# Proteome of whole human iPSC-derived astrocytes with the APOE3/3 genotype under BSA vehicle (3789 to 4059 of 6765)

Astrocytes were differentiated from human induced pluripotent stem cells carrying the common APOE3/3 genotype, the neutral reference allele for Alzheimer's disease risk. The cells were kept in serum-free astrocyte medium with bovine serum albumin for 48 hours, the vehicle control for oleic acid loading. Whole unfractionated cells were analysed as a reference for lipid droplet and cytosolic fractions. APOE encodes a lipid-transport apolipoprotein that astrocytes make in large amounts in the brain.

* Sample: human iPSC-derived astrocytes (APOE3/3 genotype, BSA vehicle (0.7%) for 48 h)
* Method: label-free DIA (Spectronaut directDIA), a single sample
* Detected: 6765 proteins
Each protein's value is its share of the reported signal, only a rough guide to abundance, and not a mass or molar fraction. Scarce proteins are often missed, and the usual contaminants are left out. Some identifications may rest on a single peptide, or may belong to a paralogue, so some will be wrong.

Glycogenin-1 (GYG1) [P46976]: 29 ppm; Tyrosine-protein kinase ABL1 (ABL1) [P00519]: 29 ppm; Electron transfer flavoprotein-ubiquinone oxidoreductase, mitochondrial (ETFDH) [Q16134]: 29 ppm; Cytoplasmic 60S subunit biogenesis factor ZNF622 (ZNF622) [Q969S3]: 29 ppm; Myotubularin-related protein 5 (SBF1) [O95248]: 29 ppm; Glucoside xylosyltransferase 2 (GXYLT2) [A0PJZ3]: 29 ppm; Retinol dehydrogenase 10 (RDH10) [Q8IZV5]: 29 ppm; Guided entry of tail-anchored proteins factor CAMLG (CAMLG) [P49069]: 29 ppm; Translation machinery-associated protein 7 (TMA7) [Q9Y2S6]: 29 ppm; RNA-binding protein 4 (RBM4) [Q9BWF3]: 29 ppm; Macrosialin (CD68) [P34810]: 29 ppm; Serine protease 23 (PRSS23) [O95084]: 29 ppm; Serine/threonine-protein kinase Nek9 (NEK9) [Q8TD19]: 29 ppm; Aldehyde dehydrogenase family 16 member A1 (ALDH16A1) [Q8IZ83]: 29 ppm; Serine/threonine-protein phosphatase 6 regulatory subunit 3 (PPP6R3) [Q5H9R7]: 29 ppm; Formin-like protein 3 (FMNL3) [Q8IVF7]: 29 ppm.
WD repeat-containing protein 11 (WDR11) [Q9BZH6]: 29 ppm; Secreted frizzled-related protein 1 (SFRP1) [Q8N474]: 29 ppm; Evolutionarily conserved signaling intermediate in Toll pathway, mitochondrial (ECSIT) [Q9BQ95]: 29 ppm; Semaphorin-3E (SEMA3E) [O15041]: 29 ppm; Protein kinase C delta type (PRKCD) [Q05655]: 29 ppm; Cytochrome c oxidase subunit 8A, mitochondrial (COX8A) [P10176]: 29 ppm; Secreted frizzled-related protein 4 (SFRP4) [Q6FHJ7]: 29 ppm; Vezatin (VEZT) [Q9HBM0]: 29 ppm; Trans-Golgi network integral membrane protein 2 (TGOLN2) [O43493]: 29 ppm; NADH dehydrogenase [ubiquinone] 1 beta subcomplex subunit 11, mitochondrial (NDUFB11) [Q9NX14]: 29 ppm; TBC1 domain family member 2B (TBC1D2B) [Q9UPU7]: 29 ppm; Ribosomal RNA processing protein 1 homolog B (RRP1B) [Q14684]: 29 ppm; Protein IWS1 homolog (IWS1) [Q96ST2]: 29 ppm; Synaptic vesicle glycoprotein 2A (SV2A) [Q7L0J3]: 29 ppm; Centrosomal protein of 44 kDa (CEP44) [Q9C0F1]: 29 ppm; Glutamyl-tRNA(Gln) amidotransferase subunit B, mitochondrial (GATB) [O75879]: 29 ppm.
Sec1 family domain-containing protein 2 (SCFD2) [Q8WU76]: 29 ppm; Cytochrome c oxidase assembly protein COX19 (COX19) [Q49B96]: 29 ppm; Transcription and mRNA export factor ENY2 (ENY2) [Q9NPA8]: 29 ppm; Rab3 GTPase-activating protein non-catalytic subunit (RAB3GAP2) [Q9H2M9]: 29 ppm; Protein mono-ADP-ribosyltransferase PARP14 (PARP14) [Q460N5]: 29 ppm; GTP-binding protein Rheb (RHEB) [Q15382]: 29 ppm; A disintegrin and metalloproteinase with thrombospondin motifs 15 (ADAMTS15) [Q8TE58]: 29 ppm; Peroxisomal ATPase PEX1 (PEX1) [O43933]: 29 ppm; Latent-transforming growth factor beta-binding protein 2 (LTBP2) [Q14767]: 29 ppm; EH domain-binding protein 1 (EHBP1) [Q8NDI1]: 29 ppm; RAD50-interacting protein 1 (RINT1) [Q6NUQ1]: 29 ppm; Dedicator of cytokinesis protein 5 (DOCK5) [Q9H7D0]: 29 ppm; Small subunit processome component 20 homolog (UTP20) [O75691]: 29 ppm; Coiled-coil domain-containing protein 80 (CCDC80) [Q76M96]: 29 ppm; Anoctamin-2 (ANO2) [Q9NQ90]: 29 ppm; All-trans-retinol 13,14-reductase (RETSAT) [Q6NUM9]: 29 ppm.
Kelch-like protein 22 (KLHL22) [Q53GT1]: 29 ppm; PALM2-AKAP2 fusion protein (PALM2AKAP2) [Q9Y2D5]: 29 ppm; YTH domain-containing family protein 2 (YTHDF2) [Q9Y5A9]: 29 ppm; GRAM domain-containing protein 2B (GRAMD2B) [Q96HH9]: 29 ppm; Mitochondrial intermediate peptidase (MIPEP) [Q99797]: 29 ppm; Putative coiled-coil-helix-coiled-coil-helix domain-containing protein CHCHD2P9, mitochondrial (CHCHD2P9/CHCHD2) [Q5T1J5]: 29 ppm; Large ribosomal subunit protein bL21m (MRPL21) [Q7Z2W9]: 29 ppm; Bromodomain-containing protein 2 (BRD2) [P25440]: 29 ppm; Trafficking protein particle complex subunit 5 (TRAPPC5) [Q8IUR0]: 29 ppm; Tubulin-specific chaperone A (TBCA) [O75347]: 29 ppm; LIM and senescent cell antigen-like-containing domain protein 1 (LIMS1) [P48059]: 29 ppm; Vesicle-trafficking protein SEC22a (SEC22A) [Q96IW7]: 29 ppm; Protein HIRA (HIRA) [P54198]: 29 ppm; Cytochrome c oxidase assembly factor 5 (COA5) [Q86WW8]: 29 ppm; Serine/threonine-protein phosphatase 6 regulatory subunit 2 (PPP6R2) [O75170]: 29 ppm; Gamma-secretase subunit APH-1A (APH1A) [Q96BI3]: 29 ppm.
Presenilin-1 (PSEN1) [P49768]: 29 ppm; Adrenodoxin, mitochondrial (FDX1) [P10109]: 29 ppm; A-kinase anchor protein 12 (AKAP12) [Q02952]: 29 ppm; Zinc finger CCCH domain-containing protein 7A (ZC3H7A) [Q8IWR0]: 28 ppm; COMM domain-containing protein 4 (COMMD4) [Q9H0A8]: 28 ppm; Protein-L-histidine N-pros-methyltransferase (METTL9) [Q9H1A3]: 28 ppm; Very long chain fatty acid elongase 1 (ELOVL1) [Q9BW60]: 28 ppm; Importin-4 (IPO4) [Q8TEX9]: 28 ppm; Small EDRK-rich factor 2 (SERF2) [P84101]: 28 ppm; Anaphase-promoting complex subunit 7 (ANAPC7) [Q9UJX3]: 28 ppm; Transcription initiation factor TFIID subunit 12 (TAF12) [Q16514]: 28 ppm; REST corepressor 3 (RCOR3) [Q9P2K3]: 28 ppm; Translation machinery-associated protein 16 (TMA16) [Q96EY4]: 28 ppm; Histone H3-like centromeric protein A (CENPA) [P49450]: 28 ppm; La-related protein 4B (LARP4B) [Q92615]: 28 ppm; Macoilin (MACO1) [Q8N5G2]: 28 ppm.
Tubulin gamma-1 chain (TUBG1) [P23258]: 28 ppm; Bifunctional UDP-N-acetylglucosamine 2-epimerase/N-acetylmannosamine kinase (GNE) [Q9Y223]: 28 ppm; Nuclear transport factor 2 (NUTF2) [P61970]: 28 ppm; Quinone oxidoreductase-like protein 1 (CRYZL1) [O95825]: 28 ppm; M-phase phosphoprotein 8 (MPHOSPH8) [Q99549]: 28 ppm; NudC domain-containing protein 1 (NUDCD1) [Q96RS6]: 28 ppm; LYR motif-containing protein 9 (LYRM9) [A8MSI8]: 28 ppm; Replication protein A 14 kDa subunit (RPA3) [P35244]: 28 ppm; Ribosomal protein eL22-like (RPL22L1) [Q6P5R6]: 28 ppm; Synaptogyrin-1 (SYNGR1) [O43759]: 28 ppm; A-kinase anchor protein 17A (AKAP17A) [Q02040]: 28 ppm; Intermembrane lipid transfer protein VPS13D (VPS13D) [Q5THJ4]: 28 ppm; Metal transporter CNNM3 (CNNM3) [Q8NE01]: 28 ppm; Desmoplakin (DSP) [P15924]: 28 ppm; Ubiquitin carboxyl-terminal hydrolase 10 (USP10) [Q14694]: 28 ppm; Interferon regulatory factor 3 (IRF3) [Q14653]: 28 ppm.
SWI/SNF-related matrix-associated actin-dependent regulator of chromatin subfamily B member 1 (SMARCB1) [Q12824]: 28 ppm; Ran-binding protein 6 (RANBP6) [O60518]: 28 ppm; MAM domain-containing protein 2 (MAMDC2) [Q7Z304]: 28 ppm; Cytosolic 10-formyltetrahydrofolate dehydrogenase (ALDH1L1) [O75891]: 28 ppm; Ubiquitin-conjugating enzyme E2 J1 (UBE2J1) [Q9Y385]: 28 ppm; Rab3 GTPase-activating protein catalytic subunit (RAB3GAP1) [Q15042]: 28 ppm; Dynactin subunit 6 (DCTN6) [O00399]: 28 ppm; Neudesin (NENF) [Q9UMX5]: 28 ppm; Protein-L-isoaspartate O-methyltransferase domain-containing protein 1 (PCMTD1) [Q96MG8]: 28 ppm; Phosphatidylinositol 4-phosphate 3-kinase C2 domain-containing subunit alpha (PIK3C2A) [O00443]: 28 ppm; Ectopic P granules protein 5 homolog (EPG5) [Q9HCE0]: 28 ppm; Protein FMC1 homolog (FMC1) [Q96HJ9]: 28 ppm; Actin filament-associated protein 1 (AFAP1) [Q8N556]: 28 ppm; ATP-dependent RNA helicase DHX29 (DHX29) [Q7Z478]: 28 ppm; Small ribosomal subunit protein bS21m (MRPS21) [P82921]: 28 ppm; Endothelin-1 receptor (EDNRA) [P25101]: 28 ppm.
Cystathionine beta-synthase (CBS) [P35520]: 28 ppm; Serine/threonine-protein kinase PAK 2 (PAK2) [Q13177]: 28 ppm; Misshapen-like kinase 1 (MINK1) [Q8N4C8]: 28 ppm; Spatacsin (SPG11) [Q96JI7]: 28 ppm; Palmitoyltransferase ZDHHC20 (ZDHHC20) [Q5W0Z9]: 28 ppm; Keratinocyte-associated transmembrane protein 2 (KCT2) [Q8NC54]: 28 ppm; Superkiller complex protein 2 (SKIC2) [Q15477]: 28 ppm; Protein TANC2 (TANC2) [Q9HCD6]: 28 ppm; 3-oxoacyl-[acyl-carrier-protein] reductase (CBR4) [Q8N4T8]: 28 ppm; Leucine-rich repeat-containing G-protein coupled receptor 6 (LGR6) [Q9HBX8]: 28 ppm; Ras-related GTP-binding protein A (RRAGA) [Q7L523]: 28 ppm; LIM and cysteine-rich domains protein 1 (LMCD1) [Q9NZU5]: 28 ppm; Cocaine esterase (CES2) [O00748]: 28 ppm; E3 ubiquitin-protein ligase UBR5 (UBR5) [O95071]: 28 ppm; tRNA N6-adenosine threonylcarbamoyltransferase (OSGEP) [Q9NPF4]: 28 ppm; Deoxyribose-phosphate aldolase (DERA) [Q9Y315]: 28 ppm.
SLC35A4 upstream open reading frame protein (SLC35A4) [L0R6Q1]: 28 ppm; Ribonuclease P protein subunit p30 (RPP30) [P78346]: 28 ppm; Adenosine 5'-monophosphoramidase HINT3 (HINT3) [Q9NQE9]: 28 ppm; Protein LMBR1L (LMBR1L/LMBR1) [Q6UX01]: 28 ppm; Coiled-coil domain-containing protein 86 (CCDC86) [Q9H6F5]: 28 ppm; Transmembrane protein 115 (TMEM115) [Q12893]: 28 ppm; Activator of 90 kDa heat shock protein ATPase homolog 1 (AHSA1) [O95433]: 28 ppm; High mobility group protein B2 (HMGB2) [P26583]: 28 ppm; Ubiquitin carboxyl-terminal hydrolase 46 (USP46) [P62068]: 28 ppm; RNA-binding protein 5 (RBM5) [P52756]: 28 ppm; Ribonuclease 3 (DROSHA) [Q9NRR4]: 28 ppm; Guanylate-binding protein 1 (GBP1) [P32455]: 28 ppm; Proto-oncogene tyrosine-protein kinase Src (SRC) [P12931]: 28 ppm; Protein THEM6 (THEM6) [Q8WUY1]: 28 ppm; Protein CDV3 homolog (CDV3) [Q9UKY7]: 28 ppm; Ubiquitin-conjugating enzyme E2 variant 2 (UBE2V2) [Q15819]: 28 ppm.
Lysosomal acid lipase/cholesteryl ester hydrolase (LIPA) [P38571]: 28 ppm; Collagen alpha-1(III) chain (COL3A1) [P02461]: 28 ppm; Protocadherin beta-2 (PCDHB2) [Q9Y5E7]: 28 ppm; S-phase kinase-associated protein 1 (SKP1) [P63208]: 28 ppm; Forkhead box protein K1 (FOXK1) [P85037]: 28 ppm; Switch-associated protein 70 (SWAP70) [Q9UH65]: 28 ppm; Methionine adenosyltransferase 2 subunit beta (MAT2B) [Q9NZL9]: 28 ppm; Putative WAS protein family homolog 3 (WASH3P/WASH2P) [C4AMC7]: 28 ppm; Cyclin-K (CCNK) [O75909]: 28 ppm; POTE ankyrin domain family member F (POTEF) [A5A3E0]: 28 ppm; Cold shock domain-containing protein E1 (CSDE1) [O75534]: 28 ppm; V-type proton ATPase 116 kDa subunit a 2 (ATP6V0A2) [Q9Y487]: 28 ppm; Carbohydrate sulfotransferase 14 (CHST14) [Q8NCH0]: 28 ppm; Protein polybromo-1 (PBRM1) [Q86U86]: 28 ppm; Large ribosomal subunit protein uL30m (MRPL30) [Q8TCC3]: 28 ppm; Interleukin-18 receptor 1 (IL18R1) [Q13478]: 27 ppm.
ER membrane protein complex subunit 6 (EMC6) [Q9BV81]: 27 ppm; Exosome complex component MTR3 (EXOSC6) [Q5RKV6]: 27 ppm; Beta-1,4-galactosyltransferase 1 (B4GALT1) [P15291]: 27 ppm; Integrin alpha-10 (ITGA10) [O75578]: 27 ppm; Transmembrane protein 168 (TMEM168) [Q9H0V1]: 27 ppm; Plexin-C1 (PLXNC1) [O60486]: 27 ppm; BUD13 homolog (BUD13) [Q9BRD0]: 27 ppm; DNA-3-methyladenine glycosylase (MPG) [P29372]: 27 ppm; Cyclic GMP-AMP phosphodiesterase SMPDL3A (SMPDL3A) [Q92484]: 27 ppm; Golgi to ER traffic protein 4 homolog (GET4) [Q7L5D6]: 27 ppm; Voltage-gated potassium channel subunit beta-2 (KCNAB2) [Q13303]: 27 ppm; B-cell CLL/lymphoma 7 protein family member C (BCL7C) [Q8WUZ0]: 27 ppm; Disks large homolog 5 (DLG5) [Q8TDM6]: 27 ppm; Golgi phosphoprotein 3 (GOLPH3) [Q9H4A6]: 27 ppm; DAZ-associated protein 1 (DAZAP1) [Q96EP5]: 27 ppm; Rho guanine nucleotide exchange factor 6 (ARHGEF6) [Q15052]: 27 ppm.
General transcription factor IIF subunit 2 (GTF2F2) [P13984]: 27 ppm; IQ motif and SEC7 domain-containing protein 2 (IQSEC2) [Q5JU85]: 27 ppm; Zinc transporter 6 (SLC30A6) [Q6NXT4]: 27 ppm; UPF0669 protein C6orf120 (C6orf120) [Q7Z4R8]: 27 ppm; Leiomodin-1 (LMOD1) [P29536]: 27 ppm; Protein FAM184A (FAM184A) [Q8NB25]: 27 ppm; Cytoplasmic dynein 2 heavy chain 1 (DYNC2H1) [Q8NCM8]: 27 ppm; Melanophilin (MLPH) [Q9BV36]: 27 ppm; Carboxypeptidase E (CPE) [P16870]: 27 ppm; Protein NDRG1 (NDRG1) [Q92597]: 27 ppm; Semaphorin-4B (SEMA4B) [Q9NPR2]: 27 ppm; Striatin-interacting protein 1 (STRIP1) [Q5VSL9]: 27 ppm; Pinin (PNN) [Q9H307]: 27 ppm; CUGBP Elav-like family member 2 (CELF2) [O95319]: 27 ppm; Mitogen-activated protein kinase kinase kinase 6 (MAP3K6) [O95382]: 27 ppm; Galactose mutarotase (GALM) [Q96C23]: 27 ppm.
Ubiquitin-conjugating enzyme E2 G1 (UBE2G1) [P62253]: 27 ppm; FMR1-interacting protein NUFIP2 (NUFIP2) [Q7Z417]: 27 ppm; Stromal cell-derived factor 2-like protein 1 (SDF2L1) [Q9HCN8]: 27 ppm; F-box/LRR-repeat protein 8 (FBXL8) [Q96CD0]: 27 ppm; Protein FAM171A2 (FAM171A2) [A8MVW0]: 27 ppm; sn-1-specific diacylglycerol lipase ABHD11 (ABHD11) [Q8NFV4]: 27 ppm; RNA guanine-N7 methyltransferase activating subunit (RAMAC) [Q9BTL3]: 27 ppm; COP9 signalosome complex subunit 7a (COPS7A) [Q9UBW8]: 27 ppm; Exosome complex component RRP43 (EXOSC8) [Q96B26]: 27 ppm; FERM and PDZ domain-containing protein 1 (FRMPD1) [Q5SYB0]: 27 ppm; Dihydropyrimidinase-related protein 4 (DPYSL4) [O14531]: 27 ppm; Sodium bicarbonate cotransporter 3 (SLC4A7) [Q9Y6M7]: 27 ppm; Adhesion G protein-coupled receptor E5 (ADGRE5) [P48960]: 27 ppm; Ephrin-B1 (EFNB1) [P98172]: 27 ppm; Cell adhesion molecule 1 (CADM1) [Q9BY67]: 27 ppm; Conserved oligomeric Golgi complex subunit 1 (COG1) [Q8WTW3]: 27 ppm.
Serine/threonine-protein kinase 4 (STK4) [Q13043]: 27 ppm; Serine/threonine-protein kinase RIO1 (RIOK1) [Q9BRS2]: 27 ppm; Protocadherin-7 (PCDH7) [O60245]: 27 ppm; Semaphorin-3B (SEMA3B) [Q13214]: 27 ppm; ATP-dependent RNA helicase DDX18 (DDX18) [Q9NVP1]: 27 ppm; Sacsin (SACS) [Q9NZJ4]: 27 ppm; Charged multivesicular body protein 5 (CHMP5) [Q9NZZ3]: 27 ppm; Paxillin (PXN) [P49023]: 27 ppm; Brefeldin A-inhibited guanine nucleotide-exchange protein 2 (ARFGEF2) [Q9Y6D5]: 27 ppm; Mitoguardin 1 (MIGA1) [Q8NAN2]: 27 ppm; Sorting nexin-33 (SNX33) [Q8WV41]: 27 ppm; Ribose-5-phosphate isomerase (RPIA) [P49247]: 27 ppm; Nuclear migration protein nudC (NUDC) [Q9Y266]: 27 ppm; Calpain-5 (CAPN5) [O15484]: 27 ppm; Serine/threonine-protein kinase TAO1 (TAOK1) [Q7L7X3]: 27 ppm; Tectonin beta-propeller repeat-containing protein 2 (TECPR2) [O15040]: 27 ppm.
Protein O-mannose kinase (POMK) [Q9H5K3]: 27 ppm; VPS10 domain-containing receptor SorCS2 (SORCS2) [Q96PQ0]: 27 ppm; Cystatin-C (CST3) [P01034]: 27 ppm; Zinc finger ZZ-type and EF-hand domain-containing protein 1 (ZZEF1) [O43149]: 27 ppm; Protein PTHB1 (BBS9) [Q3SYG4]: 27 ppm; Metal cation symporter ZIP14 (SLC39A14) [Q15043]: 27 ppm; Glucosamine-6-phosphate deaminase 2 (GNPDA2) [Q8TDQ7]: 27 ppm; Short-chain dehydrogenase/reductase 3 (DHRS3) [O75911]: 27 ppm; Protein mono-ADP-ribosyltransferase PARP9 (PARP9) [Q8IXQ6]: 26 ppm; Solute carrier family 2, facilitated glucose transporter member 3 (SLC2A3) [P11169]: 26 ppm; Spermine synthase (SMS) [P52788]: 26 ppm; Acetyl-coenzyme A transporter 1 (SLC33A1) [O00400]: 26 ppm; PGAP2-interacting protein (CWH43) [Q9H720]: 26 ppm; Protein kinase C iota type (PRKCI) [P41743]: 26 ppm; Sorting nexin-8 (SNX8) [Q9Y5X2]: 26 ppm; Copper chaperone for superoxide dismutase (CCS) [O14618]: 26 ppm.
Inositol polyphosphate-5-phosphatase A (INPP5A) [Q14642]: 26 ppm; Anion exchange protein 3 (SLC4A3) [P48751]: 26 ppm; Multiple PDZ domain protein (MPDZ) [O75970]: 26 ppm; BRISC and BRCA1-A complex member 2 (BABAM2) [Q9NXR7]: 26 ppm; Transmembrane protein 132A (TMEM132A) [Q24JP5]: 26 ppm; U8 snoRNA-decapping enzyme (NUDT16) [Q96DE0]: 26 ppm; Cullin-4A (CUL4A) [Q13619]: 26 ppm; Protein NOXP20 (FAM114A1) [Q8IWE2]: 26 ppm; Enolase-phosphatase E1 (ENOPH1) [Q9UHY7]: 26 ppm; YTH domain-containing family protein 3 (YTHDF3) [Q7Z739]: 26 ppm; Coiled-coil domain-containing protein 22 (CCDC22) [O60826]: 26 ppm; BAG family molecular chaperone regulator 5 (BAG5) [Q9UL15]: 26 ppm; Terminal uridylyltransferase 7 (TUT7) [Q5VYS8]: 26 ppm; Complement C4-B (C4B) [P0C0L5]: 26 ppm; Ubiquilin-2 (UBQLN2) [Q9UHD9]: 26 ppm; Serine/threonine-protein kinase Nek1 (NEK1) [Q96PY6]: 26 ppm.
Serine racemase (SRR) [Q9GZT4]: 26 ppm; Procollagen galactosyltransferase 2 (COLGALT2) [Q8IYK4]: 26 ppm; Proteasome activator complex subunit 3 (PSME3) [P61289]: 26 ppm; Ubiquitin carboxyl-terminal hydrolase 34 (USP34) [Q70CQ2]: 26 ppm; Ras-related protein Rab-2B (RAB2B) [Q8WUD1]: 26 ppm; G-protein coupled receptor-associated protein LMBRD2 (LMBRD2) [Q68DH5]: 26 ppm; Mitogen-activated protein kinase 14 (MAPK14) [Q16539]: 26 ppm; Ribosomal protein S6 kinase delta-1 (RPS6KC1) [Q96S38]: 26 ppm; Protein YIPF4 (YIPF4) [Q9BSR8]: 26 ppm; Sepiapterin reductase (SPR) [P35270]: 26 ppm; Zinc transporter ZIP11 (SLC39A11) [Q8N1S5]: 26 ppm; tRNA 2'-phosphotransferase 1 (TRPT1) [Q86TN4]: 26 ppm; Histone-lysine N-methyltransferase SMYD3 (SMYD3) [Q9H7B4]: 26 ppm; Ubiquitin-protein ligase E3C (UBE3C) [Q15386]: 26 ppm; Drebrin-like protein (DBNL) [Q9UJU6]: 26 ppm.